Pseudomonas aeruginosa pnp (Polyribonucleotide nucleotidyltransferase)

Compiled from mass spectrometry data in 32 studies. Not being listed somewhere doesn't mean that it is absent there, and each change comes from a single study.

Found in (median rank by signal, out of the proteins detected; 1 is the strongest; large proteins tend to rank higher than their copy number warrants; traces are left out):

pellicle biofilm; #14 of 1800 (1 study)
cultured cells (Pseudomonas aeruginosa with Pseudomonas phage WCHPA-P1); #49 of 3400 (1 study)
cultured cells (Pseudomonas aeruginosa with Pseudomonas phage phiKZ); #49 of 3000 (2 studies, 38 to 60)
cultured cells; #56 of 2500 (22 studies, middle half 34 to 83)
intracellular in epithelial cells (Pseudomonas aeruginosa with Homo sapiens); #120 of 4200 (1 study)

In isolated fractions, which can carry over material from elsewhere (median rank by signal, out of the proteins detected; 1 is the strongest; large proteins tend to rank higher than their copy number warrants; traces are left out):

cultured cells, extracellular vesicles; #50 of 1500 (2 studies, 49 to 51)
cultured cells, culture medium; #43 of 520 (2 studies, 21 to 65)
cultured cells, soluble fraction; #120 of 2200 (1 study)
cultured cells, polyphosphate granule-enriched pellet; #85 of 720 (1 study)
cultured cells, membranes; #190 of 3600 (1 study)
cultured cells, cell surface; #110 of 930 (1 study)
cultured cells, outer membrane; #130 of 490 (1 study)

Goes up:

nutrient-replete growth vs 48 h nitrogen starvation [Pseudomonas aeruginosa UCBPP-PA14 cells in MOPS minimal medium]: 2.6-fold (n=4)

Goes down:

6 h vs 1 h of growth [Pseudomonas aeruginosa PA14 liquid cultures]: 1.9-fold (n=4)
10 h vs 1 h of growth [Pseudomonas aeruginosa PA14 liquid cultures]: 2-fold (n=4)